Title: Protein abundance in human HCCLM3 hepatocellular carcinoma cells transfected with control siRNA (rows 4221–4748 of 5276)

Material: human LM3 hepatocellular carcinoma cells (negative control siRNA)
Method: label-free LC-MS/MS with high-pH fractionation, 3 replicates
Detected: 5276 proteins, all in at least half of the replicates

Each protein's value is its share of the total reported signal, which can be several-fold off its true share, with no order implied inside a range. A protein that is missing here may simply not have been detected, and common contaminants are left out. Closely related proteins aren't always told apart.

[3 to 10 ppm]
ABCC4 (ATP-binding cassette sub-family C member 4); ABT1 (Activator of basal transcription 1); ACADSB (Short/branched chain specific acyl-CoA dehydrogenase, mitochondrial); ACP6 (Lysophosphatidic acid phosphatase type 6); ADAM17 (Disintegrin and metalloproteinase domain-containing protein 17); ADSS1 (Adenylosuccinate synthetase isozyme 1); AFDN (Afadin); AFG2B (ATPase family gene 2 protein homolog B); AGO1 (Protein argonaute-1); AGO3 (Protein argonaute-3); ALG10B/ALG10 (Dol-P-Glc:Glc(2)Man(9)GlcNAc(2)-PP-Dol alpha-1,2-glucosyltransferase); ALG2 (Alpha-1,3/1,6-mannosyltransferase ALG2); ALG8 (Dolichyl pyrophosphate Glc1Man9GlcNAc2 alpha-1,3-glucosyltransferase); AMBRA1 (Activating molecule in BECN1-regulated autophagy protein 1); AMMECR1 (Nuclear protein AMMECR1); AMMECR1L (AMMECR1-like protein); ANKRD54 (Ankyrin repeat domain-containing protein 54); ANKS1A (Ankyrin repeat and SAM domain-containing protein 1A); ANTXR1 (Anthrax toxin receptor 1); AP3S2 (AP-3 complex subunit sigma-2); APAF1 (Apoptotic protease-activating factor 1); APOOL (MICOS complex subunit MIC27); ARFGAP3 (ADP-ribosylation factor GTPase-activating protein 3); ARHGEF5 (Rho guanine nucleotide exchange factor 5); ARK2N (Protein ARK2N); ARLN (Sarcoplasmic/endoplasmic reticulum calcium ATPase regulator ARLN); ARRB1 (Beta-arrestin-1); ASCC2 (Activating signal cointegrator 1 complex subunit 2).
ASF1B (Histone chaperone ASF1B); ASMTL (Probable bifunctional dTTP/UTP pyrophosphatase/methyltransferase protein); ATE1 (Arginyl-tRNA--protein transferase 1); ATG2A (Autophagy-related protein 2 homolog A); ATP11A (Phospholipid-transporting ATPase IH); ATP7A (Copper-transporting ATPase 1); AVL9 (Late secretory pathway protein AVL9 homolog); B3GAT3 (Galactosylgalactosylxylosylprotein 3-beta-glucuronosyltransferase 3); BACH1 (Transcription regulator protein BACH1); BAD (Bcl2-associated agonist of cell death); BAG4 (BAG family molecular chaperone regulator 4); BCAM (Basal cell adhesion molecule); BCL10 (B-cell lymphoma/leukemia 10); BCL2L12 (Bcl-2-like protein 12); BCL7C (B-cell CLL/lymphoma 7 protein family member C); BCR (Breakpoint cluster region protein); BICC1 (Protein bicaudal C homolog 1); BLOC1S2 (Biogenesis of lysosome-related organelles complex 1 subunit 2); BLOC1S3 (Biogenesis of lysosome-related organelles complex 1 subunit 3); BMI1 (Polycomb complex protein BMI-1); BNIP2 (BCL2/adenovirus E1B 19 kDa protein-interacting protein 2); BOLA1 (BolA-like protein 1); C11orf68 (UPF0696 protein C11orf68); C15orf39 (Uncharacterized protein C15orf39); C1GALT1 (Glycoprotein-N-acetylgalactosamine 3-beta-galactosyltransferase 1); C3orf38 (Uncharacterized protein C3orf38); C5orf22 (UPF0489 protein C5orf22); C8orf82 (UPF0598 protein C8orf82).
CAAP1 (Caspase activity and apoptosis inhibitor 1); CARD14 (Caspase recruitment domain-containing protein 14); CASP1 (Caspase-1); CASP2 (Caspase-2); CBL (E3 ubiquitin-protein ligase CBL); CBLL1 (E3 ubiquitin-protein ligase Hakai); CBR3 (Carbonyl reductase [NADPH] 3); CCDC82 (Coiled-coil domain-containing protein 82); CCDC9 (Coiled-coil domain-containing protein 9); CCNL1 (Cyclin-L1); CD109 (CD109 antigen); CDC26 (Anaphase-promoting complex subunit CDC26); CDCP1 (CUB domain-containing protein 1); CDK13 (Cyclin-dependent kinase 13); CDK17 (Cyclin-dependent kinase 17); CDK5RAP1 (Mitochondrial tRNA methylthiotransferase CDK5RAP1); CDK5RAP2 (CDK5 regulatory subunit-associated protein 2); CEMIP2 (Cell surface hyaluronidase CEMIP2); CENPH (Centromere protein H); CEP78 (Centrosomal protein of 78 kDa); CEP97 (Centrosomal protein of 97 kDa); CFAP20 (Cilia- and flagella-associated protein 20); CGGBP1 (CGG triplet repeat-binding protein 1); CHAF1B (Chromatin assembly factor 1 subunit B); CHCHD1 (Small ribosomal subunit protein mS37); CHMP7 (Charged multivesicular body protein 7); CHUK (Inhibitor of nuclear factor kappa-B kinase subunit alpha); CIAO3 (Cytosolic iron-sulfur assembly component 3).
CIZ1 (Cip1-interacting zinc finger protein); CKAP2 (Cytoskeleton-associated protein 2); CLCN7 (H(+)/Cl(-) exchange transporter 7); CLEC2B (C-type lectin domain family 2 member B); CLYBL (Citramalyl-CoA lyase, mitochondrial); CMSS1 (Protein CMSS1); CMTM6 (CKLF-like MARVEL transmembrane domain-containing protein 6); CNPY4 (Protein canopy homolog 4); COL12A1 (Collagen alpha-1(XII) chain); COQ5 (2-methoxy-6-polyprenyl-1,4-benzoquinol methylase, mitochondrial); CPEB4 (Cytoplasmic polyadenylation element-binding protein 4); CRCP (DNA-directed RNA polymerase III subunit RPC9); CRELD2 (Protein disulfide isomerase CRELD2); CRIPT (Cysteine-rich PDZ-binding protein); CSGALNACT1 (Chondroitin sulfate N-acetylgalactosaminyltransferase 1); CTU1 (Cytoplasmic tRNA 2-thiolation protein 1); CTU2 (Cytoplasmic tRNA 2-thiolation protein 2); CUTC (Copper homeostasis protein cutC homolog); CWF19L2 (CWF19-like protein 2); CYBC1 (Cytochrome b-245 chaperone 1); CYHR1 (Cysteine and histidine-rich protein 1); CYRIA (CYFIP-related Rac1 interactor A); DCUN1D5 (DCN1-like protein 5); DDA1 (DET1- and DDB1-associated protein 1); DENND5B (DENN domain-containing protein 5B); DICER1 (Endoribonuclease Dicer); DIS3L2 (DIS3-like exonuclease 2); DLG1 (Disks large homolog 1).
DLGAP4 (Disks large-associated protein 4); DNAJA4 (DnaJ homolog subfamily A member 4); DNAJC12 (DnaJ homolog subfamily C member 12); DNAJC15 (DnaJ homolog subfamily C member 15); DPY19L1 (Protein C-mannosyl-transferase DPY19L1); DSN1 (Kinetochore-associated protein DSN1 homolog); DTX2 (Probable E3 ubiquitin-protein ligase DTX2); DUS1L (tRNA-dihydrouridine(16/17) synthase [NAD(P)(+)]-like); DUS2 (tRNA-dihydrouridine(20) synthase [NAD(P)+]-like); DYRK1A (Dual specificity tyrosine-phosphorylation-regulated kinase 1A); EARS2 (Nondiscriminating glutamyl-tRNA synthetase EARS2, mitochondrial); ENOSF1 (Mitochondrial enolase superfamily member 1); EP300 (Histone acetyltransferase p300); EPS8 (Epidermal growth factor receptor kinase substrate 8); ERCC1 (DNA excision repair protein ERCC-1); ESRP2 (Epithelial splicing regulatory protein 2); EXOC6B (Exocyst complex component 6B); EYA3 (Protein phosphatase EYA3); FAIM (Fas apoptotic inhibitory molecule 1); FAM111B (Serine protease FAM111B); FAM120B (Constitutive coactivator of peroxisome proliferator-activated receptor gamma); FAM133B (Protein FAM133B); FAM20B (Glycosaminoglycan xylosylkinase); FAM234A (Protein FAM234A); FAS (Tumor necrosis factor receptor superfamily member 6); FBXO3 (F-box only protein 3); FHIP2A (FHF complex subunit HOOK interacting protein 2A); FIGNL1 (Fidgetin-like protein 1).
FKBP14 (Peptidyl-prolyl cis-trans isomerase FKBP14); GABARAPL2 (Gamma-aminobutyric acid receptor-associated protein-like 2); GALT (Galactose-1-phosphate uridylyltransferase); GBA1 (Lysosomal acid glucosylceramidase); GCC1 (GRIP and coiled-coil domain-containing protein 1); GCFC2 (Intron Large complex component GCFC2); GDAP1 (Ganglioside-induced differentiation-associated protein 1); GFER (FAD-linked sulfhydryl oxidase ALR); GGA1 (ADP-ribosylation factor-binding protein GGA1); GGA2 (ADP-ribosylation factor-binding protein GGA2); GGA3 (ADP-ribosylation factor-binding protein GGA3); GHDC (GH3 domain-containing protein); GINS1 (DNA replication complex GINS protein PSF1); GLUL (Glutamine synthetase); GMNN (Geminin); GNAO1 (Guanine nucleotide-binding protein G(o) subunit alpha); GNB1L (Guanine nucleotide-binding protein subunit beta-like protein 1); GPAT4 (Glycerol-3-phosphate acyltransferase 4); GPHN (Gephyrin); GPN3 (GPN-loop GTPase 3); GPX4 (Phospholipid hydroperoxide glutathione peroxidase GPX4); GRK2 (Beta-adrenergic receptor kinase 1); GTF2H2 (General transcription factor IIH subunit 2); GTPBP3 (5-taurinomethyluridine-[tRNA] synthase subunit GTPB3, mitochondrial); HAX1 (HCLS1-associated protein X-1); HEATR5B (HEAT repeat-containing protein 5B); HECTD3 (E3 ubiquitin-protein ligase HECTD3); HIF1AN (Hypoxia-inducible factor 1-alpha inhibitor).
HMG20B (SWI/SNF-related matrix-associated actin-dependent regulator of chromatin subfamily E member 1-related); HPS5 (BLOC-2 complex member HPS5); HSDL1 (Inactive hydroxysteroid dehydrogenase-like protein 1); HTRA2 (Serine protease HTRA2, mitochondrial); IGF1R (Insulin-like growth factor 1 receptor); IGFBP3 (Insulin-like growth factor-binding protein 3); IL6ST (Interleukin-6 receptor subunit beta); INCENP (Inner centromere protein); INPP4A (Inositol polyphosphate-4-phosphatase type I A); INTS2 (Integrator complex subunit 2); INTS6 (Integrator complex subunit 6); INTS8 (Integrator complex subunit 8); ISG20 (Interferon-stimulated gene 20 kDa protein); ISG20L2 (Interferon-stimulated 20 kDa exonuclease-like 2); ITPK1 (Inositol-tetrakisphosphate 1-kinase); JADE2 (E3 ubiquitin-protein ligase Jade-2); JADE3 (Protein Jade-3); JMY (Junction-mediating and -regulatory protein); KATNA1 (Katanin p60 ATPase-containing subunit A1); KCT2 (Keratinocyte-associated transmembrane protein 2); KDM3A (Lysine-specific demethylase 3A); KDSR (3-ketodihydrosphingosine reductase); KEAP1 (Kelch-like ECH-associated protein 1); KIF1B (Kinesin-like protein KIF1B); KIF3A (Kinesin-like protein KIF3A); KIFAP3 (Kinesin-associated protein 3); KIN (DNA/RNA-binding protein KIN17); KNL1 (Outer kinetochore KNL1 complex subunit KNL1).
KRT19 (Keratin, type I cytoskeletal 19); L3MBTL2 (Lethal(3)malignant brain tumor-like protein 2); LAGE3 (EKC/KEOPS complex subunit LAGE3); LCMT2 (tRNA wybutosine-synthesizing protein 4); LDB1 (LIM domain-binding protein 1); LENG8 (Leukocyte receptor cluster member 8); LLGL1 (Lethal(2) giant larvae protein homolog 1); LMBRD1 (Lysosomal cobalamin transport escort protein LMBD1); LNPK (Endoplasmic reticulum junction formation protein lunapark); LOX (Protein-lysine 6-oxidase); LPCAT2 (Lysophosphatidylcholine acyltransferase 2); LRIF1 (Ligand-dependent nuclear receptor-interacting factor 1); LRP10 (Low-density lipoprotein receptor-related protein 10); LYN (Tyrosine-protein kinase Lyn); LYPD3 (Ly6/PLAUR domain-containing protein 3); LYRM4 (LYR motif-containing protein 4); MAFK (Transcription factor MafK); MAP2K4 (Dual specificity mitogen-activated protein kinase kinase 4); MAP3K7 (Mitogen-activated protein kinase kinase kinase 7); MAP4K2 (Mitogen-activated protein kinase kinase kinase kinase 2); MAP4K3 (Mitogen-activated protein kinase kinase kinase kinase 3); MAPT (Microtubule-associated protein tau); MARCHF6 (E3 ubiquitin-protein ligase MARCHF6); MARK2 (Serine/threonine-protein kinase MARK2); MEAF6 (Chromatin modification-related protein MEAF6); MED12 (Mediator of RNA polymerase II transcription subunit 12); MED21 (Mediator of RNA polymerase II transcription subunit 21); MED26 (Mediator of RNA polymerase II transcription subunit 26).
MED31 (Mediator of RNA polymerase II transcription subunit 31); METTL14 (N(6)-adenosine-methyltransferase non-catalytic subunit METTL14); Mgu (Uroporphyrinogen-III synthase); MIB1 (E3 ubiquitin-protein ligase MIB1); MIDEAS (Mitotic deacetylase-associated SANT domain protein); MIF4GD (MIF4G domain-containing protein); MINK1 (Misshapen-like kinase 1); MKNK1 (MAP kinase-interacting serine/threonine-protein kinase 1); MKRN2 (E3 ubiquitin-protein ligase makorin-2); MLLT1 (Protein ENL); MORC3 (MORC family CW-type zinc finger protein 3); MPC2 (Mitochondrial pyruvate carrier 2); MPHOSPH6 (M-phase phosphoprotein 6); MPHOSPH8 (M-phase phosphoprotein 8); MRFAP1 (MORF4 family-associated protein 1); MRM3 (rRNA methyltransferase 3, mitochondrial); MRPL42 (Large ribosomal subunit protein mL42); MRPL51 (Large ribosomal subunit protein mL51); MRTFB (Myocardin-related transcription factor B); MSRB3 (Methionine-R-sulfoxide reductase B3); MTARC2 (Mitochondrial amidoxime reducing component 2); MTMR1 (Phosphatidylinositol-3-phosphate phosphatase MTMR1); MTO1 (5-taurinomethyluridine-[tRNA] synthase subunit MTO1, mitochondrial); MUC1 (Mucin-1); MYD88 (Myeloid differentiation primary response protein MyD88); MYO19 (Unconventional myosin-XIX); MYO5C (Unconventional myosin-Vc); MYO9B (Unconventional myosin-IXb).
MYPN (Myopalladin); NAP1L5 (Nucleosome assembly protein 1-like 5); NBEAL2 (Neurobeachin-like protein 2); NCAPG2 (Condensin-2 complex subunit G2); NCAPH2 (Condensin-2 complex subunit H2); NCBP2 (Nuclear cap-binding protein subunit 2); NCBP3 (Nuclear cap-binding protein subunit 3); NCSTN (Nicastrin); NDE1 (Nuclear distribution protein nudE homolog 1); NDUFAF1 (Complex I intermediate-associated protein 30, mitochondrial); NEDD1 (Protein NEDD1); NFAT5 (Nuclear factor of activated T-cells 5); NFIA (Nuclear factor 1 A-type); NFKBIE (NF-kappa-B inhibitor epsilon); NFRKB (Nuclear factor related to kappa-B-binding protein); NFX1 (Transcriptional repressor NF-X1); NFYC (Nuclear transcription factor Y subunit gamma); NGRN (Neugrin); NHS (Actin remodeling regulator NHS); NHSL1 (NHS-like protein 1); NIBAN1 (Protein Niban 1); NKAP (NF-kappa-B-activating protein); NKTR (NK-tumor recognition protein); NOMO1 (BOS complex subunit NOMO1); NPC1L1 (NPC1-like intracellular cholesterol transporter 1); NRBF2 (Nuclear receptor-binding factor 2); NSD2 (Histone-lysine N-methyltransferase NSD2); NSMCE3 (Non-structural maintenance of chromosomes element 3 homolog).
NUDCD3 (NudC domain-containing protein 3); NUDT12 (NAD-capped RNA hydrolase NUDT12); NUDT19 (Acyl-coenzyme A diphosphatase NUDT19); NUF2 (Kinetochore protein Nuf2); NUMBL (Numb-like protein); ORC2 (Origin recognition complex subunit 2); ORC6 (Origin recognition complex subunit 6); OTUD6B (Deubiquitinase OTUD6B); OXR1 (Oxidation resistance protein 1); PAAF1 (Proteasomal ATPase-associated factor 1); PALM2AKAP2 (PALM2-AKAP2 fusion protein); PALMD (Palmdelphin); PANK2 (Pantothenate kinase 2, mitochondrial); PARD3 (Partitioning defective 3 homolog); PARG (Poly(ADP-ribose) glycohydrolase); PARP2 (Poly [ADP-ribose] polymerase 2); PASK (PAS domain-containing serine/threonine-protein kinase); PATJ (InaD-like protein); PAXBP1 (PAX3- and PAX7-binding protein 1); PBX1 (Pre-B-cell leukemia transcription factor 1); PCCA (Propionyl-CoA carboxylase alpha chain, mitochondrial); PCGF6 (Polycomb group RING finger protein 6); PCIF1 (mRNA (2'-O-methyladenosine-N(6)-)-methyltransferase); PCLAF (PCNA-associated factor); PCSK9 (Proprotein convertase subtilisin/kexin type 9); PDCD2L (Programmed cell death protein 2-like); PDCL (Phosducin-like protein); PDE6D (Retinal rod rhodopsin-sensitive cGMP 3',5'-cyclic phosphodiesterase subunit delta).
PDE8B (High affinity cAMP-specific and IBMX-insensitive 3',5'-cyclic phosphodiesterase 8B); PDP1 ([Pyruvate dehydrogenase [acetyl-transferring]]-phosphatase 1, mitochondrial); PER1 (Period circadian protein homolog 1); PEX11B (Peroxisomal membrane protein 11B); PEX16 (Peroxisomal membrane protein PEX16); PEX5 (Peroxisomal targeting signal 1 receptor); PHF3 (PHD finger protein 3); PHF8 (Histone lysine demethylase PHF8); PHRF1 (PHD and RING finger domain-containing protein 1); PHYHIP (Phytanoyl-CoA hydroxylase-interacting protein); PIBF1 (Progesterone-induced-blocking factor 1); PIGG (GPI ethanolamine phosphate transferase 2, catalytic subunit); PIP4K2A (Phosphatidylinositol 5-phosphate 4-kinase type-2 alpha); PITHD1 (PITH domain-containing protein 1); PJA2 (E3 ubiquitin-protein ligase Praja-2); PLEKHA5 (Pleckstrin homology domain-containing family A member 5); PLEKHG4 (Puratrophin-1); PLS1 (Plastin-1); PLSCR1 (Phospholipid scramblase 1); PM20D2 (Xaa-Arg dipeptidase); PMF1 (Polyamine-modulated factor 1); PNISR (Arginine/serine-rich protein PNISR); POLE4 (DNA polymerase epsilon subunit 4); POLG (DNA polymerase subunit gamma-1); POLR1F (DNA-directed RNA polymerase I subunit RPA43); POLR2I (DNA-directed RNA polymerase II subunit RPB9); POLR2M (DNA-directed RNA polymerase II subunit GRINL1A); POP4 (Ribonuclease P protein subunit p29).
POP7 (Ribonuclease P protein subunit p20); POU2F1 (POU domain, class 2, transcription factor 1); PPP1R21 (Protein phosphatase 1 regulatory subunit 21); PPP1R3D (Protein phosphatase 1 regulatory subunit 3D); PRKAR1B (cAMP-dependent protein kinase type I-beta regulatory subunit); PRKCZ (Protein kinase C zeta type); PRKRIP1 (PRKR-interacting protein 1); PROSER2 (Proline and serine-rich protein 2); PRTFDC1 (Phosphoribosyltransferase domain-containing protein 1); PSEN2 (Presenilin-2); PTK2 (Focal adhesion kinase 1); PTK7 (Inactive tyrosine-protein kinase 7); PTPRF (Receptor-type tyrosine-protein phosphatase F); PVR (Poliovirus receptor); PYROXD1 (Pyridine nucleotide-disulfide oxidoreductase domain-containing protein 1); RAB12 (Ras-related protein Rab-12); RAB8B (Ras-related protein Rab-8B); RABGEF1 (Rab5 GDP/GTP exchange factor); RAI1 (Retinoic acid-induced protein 1); RALBP1 (RalA-binding protein 1); RALGAPA1 (Ral GTPase-activating protein subunit alpha-1); RANBP10 (Ran-binding protein 10); RAPGEF6 (Rap guanine nucleotide exchange factor 6); RARS2 (Probable arginine--tRNA ligase, mitochondrial); RBIS (Ribosomal biogenesis factor); RBM47 (RNA-binding protein 47); RBMX2 (RNA-binding motif protein, X-linked 2); RDH13 (Retinol dehydrogenase 13).
RDH14 (Retinol dehydrogenase 14); REEP4 (Receptor expression-enhancing protein 4); REEP5 (Receptor expression-enhancing protein 5); REL (Proto-oncogene c-Rel); RFK (Riboflavin kinase); RFT1 (Man(5)GlcNAc(2)-PP-dolichol translocation protein RFT1); RFX5 (DNA-binding protein RFX5); RHPN2 (Rhophilin-2); RNASEH1 (Ribonuclease H1); RNF14 (E3 ubiquitin-protein ligase RNF14); RNF181 (E3 ubiquitin-protein ligase RNF181); RNF25 (E3 ubiquitin-protein ligase RNF25); RNF7 (RING-box protein 2); RPS6KB1 (Ribosomal protein S6 kinase beta-1); RRAGA/RRAGB (Ras-related GTP-binding protein A); RRP36 (Ribosomal RNA processing protein 36 homolog); RSBN1 (Lysine-specific demethylase 9); SAMD1 (Sterile alpha motif domain-containing protein 1); SAP130 (Histone deacetylase complex subunit SAP130); SCAF4 (SR-related and CTD-associated factor 4); SCO1 (Protein SCO1 homolog, mitochondrial); SCRN3 (Secernin-3); SEC14L1 (SEC14-like protein 1); SELENOF (Selenoprotein F); SEMA3B (Semaphorin-3B); SENP1 (Sentrin-specific protease 1); SERINC3 (Serine incorporator 3); SH3BP5 (SH3 domain-binding protein 5).
SH3PXD2B (SH3 and PX domain-containing protein 2B); SHFL (Shiftless antiviral inhibitor of ribosomal frameshifting protein); SIN3B (Paired amphipathic helix protein Sin3b); SLAIN2 (SLAIN motif-containing protein 2); SLC25A46 (Mitochondrial outer membrane protein SLC25A46); SLC26A6 (Solute carrier family 26 member 6); SLC27A2 (Long-chain fatty acid transport protein 2); SLC29A2 (Equilibrative nucleoside transporter 2); SLC30A5 (Proton-coupled zinc antiporter SLC30A5); SLC30A6 (Zinc transporter 6); SLC39A10 (Zinc transporter ZIP10); SLC6A9 (Sodium- and chloride-dependent glycine transporter 1); SLCO3A1 (Solute carrier organic anion transporter family member 3A1); SMC5 (Structural maintenance of chromosomes protein 5); SMG9 (Nonsense-mediated mRNA decay factor SMG9); SMIM13 (Small integral membrane protein 13); SMYD2 (N-lysine methyltransferase SMYD2); SMYD3 (Histone-lysine N-methyltransferase SMYD3); SNF8 (Vacuolar-sorting protein SNF8); SNIP1 (Smad nuclear-interacting protein 1); SNRNP27 (U4/U6.U5 small nuclear ribonucleoprotein 27 kDa protein); SNX7 (Sorting nexin-7); SPAG5 (Sperm-associated antigen 5); SPECC1L (Cytospin-A); SPG7 (Mitochondrial inner membrane m-AAA protease component paraplegin); SPTY2D1 (Protein SPT2 homolog); SQLE (Squalene monooxygenase); ST3GAL4 (CMP-N-acetylneuraminate-beta-galactosamide-alpha-2,3-sialyltransferase 4).
STARD7 (StAR-related lipid transfer protein 7, mitochondrial); STAU2 (Double-stranded RNA-binding protein Staufen homolog 2); STBD1 (Starch-binding domain-containing protein 1); STEAP3 (Metalloreductase STEAP3); STING1 (Stimulator of interferon genes protein); STRIP1 (Striatin-interacting protein 1); STX3 (Syntaxin-3); SUPT7L (STAGA complex 65 subunit gamma); SYF2 (Pre-mRNA-splicing factor SYF2); SYNJ1 (Synaptojanin-1); SYNJ2BP (Synaptojanin-2-binding protein); SYNRG (Synergin gamma); SYPL1 (Synaptophysin-like protein 1); TAB2 (TGF-beta-activated kinase 1 and MAP3K7-binding protein 2); TAB3 (TGF-beta-activated kinase 1 and MAP3K7-binding protein 3); TACC2 (Transforming acidic coiled-coil-containing protein 2); TAF10 (Transcription initiation factor TFIID subunit 10); TAF6L (TAF6-like RNA polymerase II p300/CBP-associated factor-associated factor 65 kDa subunit 6L); TAF7 (Transcription initiation factor TFIID subunit 7); TATDN3 (Deoxyribonuclease TATDN3); TBC1D2B (TBC1 domain family member 2B); TCP11L1 (T-complex protein 11-like protein 1); TDRD3 (Tudor domain-containing protein 3); TDRKH (Tudor and KH domain-containing protein); THEM4 (Acyl-coenzyme A thioesterase THEM4); THNSL1 (Threonine synthase-like 1); TIMM21 (Mitochondrial import inner membrane translocase subunit Tim21); TJAP1 (Tight junction-associated protein 1).
TLK1 (Serine/threonine-protein kinase tousled-like 1); TMEM131 (Transmembrane protein 131); TMEM192 (Transmembrane protein 192); TMEM237 (Transmembrane protein 237); TMEM41A (Transmembrane protein 41A); TMEM62 (Transmembrane protein 62); TMT1A (Thiol S-methyltransferase TMT1A); TMUB1 (Transmembrane and ubiquitin-like domain-containing protein 1); TNFRSF10B (Tumor necrosis factor receptor superfamily member 10B); TNKS (Poly [ADP-ribose] polymerase tankyrase-1); TNRC6A (Trinucleotide repeat-containing gene 6A protein); TNRC6B (Trinucleotide repeat-containing gene 6B protein); TNS4 (Tensin-4); TONSL (Tonsoku-like protein); TRABD (TraB domain-containing protein); TRAPPC2L (Trafficking protein particle complex subunit 2-like protein); TRAPPC8 (Trafficking protein particle complex subunit 8); TREX1 (Three-prime repair exonuclease 1); TRUB1 (Pseudouridylate synthase TRUB1); TSC1 (Hamartin); TSC22D1 (TSC22 domain family protein 1); TSEN2 (tRNA-splicing endonuclease subunit Sen2); TSR2 (Pre-rRNA-processing protein TSR2 homolog); TSSC4 (U5 small nuclear ribonucleoprotein TSSC4); TTC39C (Tetratricopeptide repeat protein 39C); TTC5 (Tetratricopeptide repeat protein 5); TTF2 (Transcription termination factor 2); TTK (Dual specificity protein kinase TTK).
TUBGCP6 (Gamma-tubulin complex component 6); TUT4 (Terminal uridylyltransferase 4); TVP23B/TVP23C (Golgi apparatus membrane protein TVP23 homolog B); TXNDC11 (Thioredoxin domain-containing protein 11); UCKL1 (Uridine-cytidine kinase-like 1); UGT1A1 (UDP-glucuronosyltransferase 1A1); UIMC1 (BRCA1-A complex subunit RAP80); UNK (RING finger protein unkempt homolog); UQCC2 (Ubiquinol-cytochrome c reductase complex assembly factor 2); URGCP (Up-regulator of cell proliferation); USE1 (Vesicle transport protein USE1); USF2 (Upstream stimulatory factor 2); USP3 (Ubiquitin carboxyl-terminal hydrolase 3); USP4 (Ubiquitin carboxyl-terminal hydrolase 4); UTP11 (Probable U3 small nucleolar RNA-associated protein 11); UTP23 (rRNA-processing protein UTP23 homolog); UTP3 (Something about silencing protein 10); VANGL1 (Vang-like protein 1); VARS2 (Valine--tRNA ligase, mitochondrial); VEZT (Vezatin); VMP1 (Vacuole membrane protein 1); VPS13D (Intermembrane lipid transfer protein VPS13D); VPS26B (Vacuolar protein sorting-associated protein 26B); VPS35L (VPS35 endosomal protein-sorting factor-like); VPS37A (Vacuolar protein sorting-associated protein 37A); VPS51 (Vacuolar protein sorting-associated protein 51 homolog); VTI1B (Vesicle transport through interaction with t-SNAREs homolog 1B); WASH6P (WAS protein family homolog 6).
WASHC3 (WASH complex subunit 3); WASHC5 (WASH complex subunit 5); WDR13 (WD repeat-containing protein 13); WDR81 (WD repeat-containing protein 81); WDR89 (WD repeat-containing protein 89); WIPF2 (WAS/WASL-interacting protein family member 2); YBX2 (Y-box-binding protein 2); YIF1A (Protein YIF1A); YJU2 (Splicing factor YJU2); YPEL5 (Protein yippee-like 5); YRDC (Threonylcarbamoyl-AMP synthase); ZBTB11 (Zinc finger and BTB domain-containing protein 11); ZBTB40 (Zinc finger and BTB domain-containing protein 40); ZFHX3 (Zinc finger homeobox protein 3); ZFYVE19 (Abscission/NoCut checkpoint regulator); ZMIZ2 (Zinc finger MIZ domain-containing protein 2); ZNF106 (Zinc finger protein 106); ZNF24 (Zinc finger protein 24); ZNF280C (Zinc finger protein 280C); ZNF428 (Zinc finger protein 428); ZNHIT6 (Box C/D snoRNA protein 1); ZNRF2 (E3 ubiquitin-protein ligase ZNRF2); ZWILCH (Protein zwilch homolog); ZWINT (Outer kinetochore KNL1 complex subunit ZWINT).